**I1KNE0, lactoylglutathione lyase, Glycine max**

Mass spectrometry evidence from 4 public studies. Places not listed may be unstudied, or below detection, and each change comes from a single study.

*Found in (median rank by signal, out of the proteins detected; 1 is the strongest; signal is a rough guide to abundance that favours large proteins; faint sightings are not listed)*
* alternative protein food — #360 of 4300 (1 study)
* leaf — #530 of 4500 (2 studies, 360 to 690)
* seed — #540 of 3500 (1 study)